== Xylitol ==

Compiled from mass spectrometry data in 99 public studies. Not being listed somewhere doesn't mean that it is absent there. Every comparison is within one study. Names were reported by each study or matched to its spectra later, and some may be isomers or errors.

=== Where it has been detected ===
- blood serum (Mus musculus); 11 studies
- liver (Mus musculus); 9 studies
- blood serum (Homo sapiens); 8 studies
- blood plasma (Homo sapiens); 6 studies
- blood plasma (Mus musculus); 4 studies
- feces (Homo sapiens); 3 studies
- lung (Mus musculus); 3 studies
- heart (Mus musculus); 3 studies
- cerebrospinal fluid (Homo sapiens); 2 studies
- liver (Homo sapiens); 2 studies
- urine (Homo sapiens); 2 studies
- cerebellum (Homo sapiens); 2 studies
- kidney (Mus musculus); 2 studies
- bone marrow-derived macrophages (Mus musculus); 2 studies
- skeletal muscle (Mus musculus); 2 studies
- leaf (Arabidopsis thaliana); 1 study
- seedling shoots (Arabidopsis thaliana); 1 study
- cultured cells (Auxenochlorella protothecoides); 1 study
- blood serum (Bos indicus); 1 study
- blood plasma (Bos taurus); 1 study
- uterine fluid (Bos taurus); 1 study
- leaf (Brassica nigra); 1 study
- cultured cells (Candida albicans); 1 study
- duodenum (Canis lupus familiaris); 1 study
- ileum (Canis lupus familiaris); 1 study
- mother bulb (Corydalis yanhusuo); 1 study
- son bulb (Corydalis yanhusuo); 1 study
- brain (Danio rerio); 1 study
- eye (Danio rerio); 1 study
- fin (Danio rerio); 1 study
- heart (Danio rerio); 1 study
- intestine (Danio rerio); 1 study
- liver (Danio rerio); 1 study
- muscle (Danio rerio); 1 study
- blood serum (Danio rerio); 1 study
- whole body (Drosophila melanogaster); 1 study
- head (Drosophila melanogaster); 1 study
- colonized wood (Exidia glandulosa with Fagus sylvatica); 1 study
- feces (Felis catus); 1 study
- fruit (Fragaria x ananassa); 1 study
- cultured cells (Haemophilus influenzae); 1 study
- scalp (Homo sapiens); 1 study
- K562 cells (Homo sapiens); 1 study
- breast milk (Homo sapiens); 1 study
- saliva (Homo sapiens); 1 study
- U2OS cells (Homo sapiens); 1 study
- intestinal lumen (Homo sapiens); 1 study
- stool (Homo sapiens); 1 study
- inferior temporal gyrus (Homo sapiens); 1 study
- colorectal cancer cells (Homo sapiens); 1 study
- HEK293T cells (Homo sapiens); 1 study
- glioma stem cells (Homo sapiens); 1 study
- embryo (Hordeum vulgare); 1 study
- leaf (Lactuca sativa); 1 study
- fruit (Malus domestica); 1 study
- pupa (Megachile rotundata); 1 study
- juvenile (Metacarcinus magister); 1 study
- blood plasma (Mirounga angustirostris); 1 study
- colonized wood (Mucidula mucida with Fagus sylvatica); 1 study
- bone marrow (Mus musculus); 1 study
- blood serum (Mus musculus with Pseudomonas aeruginosa); 1 study
- cecal contents (Mus musculus with Clostridium sporogenes); 1 study
- feces (Mus musculus with Clostridium sporogenes); 1 study
- urine (Mus musculus); 1 study
- cecal contents (Mus musculus with Bacteroides thetaiotaomicron with Clostridium sporogenes with Escherichia coli); 1 study
- brain (Mus musculus); 1 study
- heart ventricle (Mus musculus); 1 study
- subcutaneous adipose tissue (Mus musculus); 1 study
- colon (Mus musculus); 1 study
- leaf (Ocimum basilicum); 1 study
- whole plant (Oryza sativa); 1 study
- leaf (Panicum maximum); 1 study
- fruit (Phoenix dactylifera); 1 study
- duodenum (Rattus norvegicus); 1 study
- ileum (Rattus norvegicus); 1 study
- heart (Rattus norvegicus); 1 study
- liver (Rattus norvegicus); 1 study
- blood serum (Rattus norvegicus); 1 study
- urine (Rattus norvegicus); 1 study
- fruit (Solanum lycopersicum); 1 study
- cultured cells (Staphylococcus aureus); 1 study
- feces (Sus scrofa); 1 study
- feces (Sus scrofa with Escherichia coli); 1 study
- seed (Vigna unguiculata); 1 study
- wine (Vitis vinifera); 1 study
- leaf (Zea mays); 1 study
- shoot (Zea mays); 1 study
- kernel (Zea mays); 1 study
- feces (microbial community with Canis lupus familiaris); 1 study

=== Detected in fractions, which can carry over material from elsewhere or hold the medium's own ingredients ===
- leaf, apoplastic fluid (Arabidopsis thaliana); 1 study
- cultured cells, culture medium (Escherichia coli); 1 study
- reactor water, culture medium (microbial community); 1 study

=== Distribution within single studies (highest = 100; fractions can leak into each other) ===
- Canis lupus familiaris: duodenum 100, ileum 35, rectum 3, colon 2

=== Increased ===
- 120 min vs 0 min of insulin infusion, early fasting, in blood plasma of fasting northern elephant seals: 1.6x (n=5)
- 60 min vs 0 min of insulin infusion, late fasting, in blood plasma of fasting northern elephant seals: 2x (n=4)
- 120 min vs 0 min of insulin infusion, late fasting, in blood plasma of fasting northern elephant seals: 2.4x (n=5)
- trauma patients vs healthy volunteers, in serum from adult volunteers vs serum from healthy adult volunteers: 1.6x (n=6)
- VISA mutant 2 vs parent strain MM66, in cells of Staphylococcus aureus hVISA strain MM66: 1.9x (n=3)
- clindamycin with placebo (days 26-28) vs baseline, in feces of healthy adult domestic shorthair cats: 2.8x (n=8)
- SDHB knockout vs wild type, in human HEK293T cells: 2.4x (n=6)
- surviving consortium-inoculated vs control caterpillars, in whole third instar Duponchelia fovealis caterpillars: quantified only in Consortium survivors (n=3)
- 35 °C vs 25 °C germination, both dark and 80% water, in seeds of cowpea (Vigna unguiculata): 2.3x (n=3)
- maturity period vs expansion period, in son bulbs of field-grown Corydalis yanhusuo: 3x (n=3)

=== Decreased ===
- wild-type C. difficile R20291 infection vs uninfected, in cecal contents of gnotobiotic Swiss Webster mice colonized with B. thetaiotaomicron, C. sporogenes and E. coli: 39x (n=4)
- toxin-deficient C. difficile R20291 infection vs uninfected, in cecal contents of gnotobiotic Swiss Webster mice colonized with B. thetaiotaomicron, C. sporogenes and E. coli: 27x (n=4)
- drought vs control conditions during seed production, in embryos dissected from dry mature seeds of barley landrace HOR 2110 (B1): 2x (n=3)
- moderate hyperglycemia (intensive insulin) vs severe hyperglycemia (standard insulin) in streptozotocin diabetes, in kidney cortex of male Sprague Dawley rats: 1.6x (n=12)
- CDAHFD for 1 week vs standard chow diet, in liver of adult male C57BL/6J mice: 2.3x (n=6)
- CDAHFD for 4 weeks vs standard chow diet, in liver of adult male C57BL/6J mice: 3.2x (n=6)
- CDAHFD for 8 weeks vs standard chow diet, in liver of adult male C57BL/6J mice: 2.5x (n=6)
- CDAHFD for 12 weeks vs standard chow diet, in liver of adult male C57BL/6J mice: 2.3x (n=6)
- CSF1-Fc vs saline, both fed, in liver of adult male C57BL/6J mice: 2x (n=4)
- soaked 5 h vs control (unsoaked) seeds, in seeds of cowpea (Vigna unguiculata): 2x (n=3)
- germinated 24 h (30 °C, 6 h light, 110% water) vs soaked 5 h, in seeds of cowpea (Vigna unguiculata): 4.4x (n=3)
- cows with metritis vs matched cows without metritis, on the day of metritis diagnosis, in uterine fluid of Holstein dairy cows: 4.5x (n=52)

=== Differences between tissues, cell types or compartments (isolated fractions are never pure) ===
- colon vs ileum, in intestinal contents of healthy adult dogs: 6.8x lower (n=6)
- ileum vs duodenum, in intestinal contents of healthy adult dogs: 3.5x lower (n=6)